## Regulator of gene activity (Rga), Drosophila melanogaster [Q94547]

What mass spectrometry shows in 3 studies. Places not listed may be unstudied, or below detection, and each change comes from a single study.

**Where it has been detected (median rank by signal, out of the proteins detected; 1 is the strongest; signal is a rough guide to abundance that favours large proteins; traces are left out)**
prepupa	#3500 of 6900 (1 study)

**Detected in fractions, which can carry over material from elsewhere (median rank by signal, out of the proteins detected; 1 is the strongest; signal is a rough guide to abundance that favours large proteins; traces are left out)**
embryo, nucleus	#1000 of 3600 (1 study)

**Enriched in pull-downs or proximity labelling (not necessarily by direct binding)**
Hrp48-GFP pull-down vs GFP alone [anti-GFP pull-downs from ovaries of transgenic Drosophila melanogaster flies]: 5.4× (n=3)